== Pkp3, Plakophilin-3, Rattus norvegicus ==

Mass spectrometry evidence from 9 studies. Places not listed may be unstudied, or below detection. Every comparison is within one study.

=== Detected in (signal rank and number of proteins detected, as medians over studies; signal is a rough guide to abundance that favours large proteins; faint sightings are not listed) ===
• submandibular gland [#1800 of 4700 (1 study)]
• neurointermediate lobe of pituitary [#2800 of 7300 (2 studies, 2600 to 3000)]
• liver [#2500 of 4600 (3 studies, 1600 to 4000)]
• kidney [#3300 of 7600 (2 studies, 3000 to 3600)]
• kidney tubules [#3800 of 5900 (1 study)]
• cultured neuronal cells [#4000 of 6300 (1 study)]